Cricetulus griseus I79_012548 – Kinesin-like protein KIF15

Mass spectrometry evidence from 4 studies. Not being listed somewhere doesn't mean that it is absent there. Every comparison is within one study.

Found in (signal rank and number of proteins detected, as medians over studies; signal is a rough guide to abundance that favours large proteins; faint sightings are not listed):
- CHO-K1 cells — no. 660 of 4400 (3 studies, 450 to 1300)
- CHO-K1GS cells — no. 1200 of 4700 (1 study)

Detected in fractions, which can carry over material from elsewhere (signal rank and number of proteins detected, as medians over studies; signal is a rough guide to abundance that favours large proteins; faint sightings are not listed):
- CHO cells, subcellular fractions pooled — no. 780 of 4600 (1 study)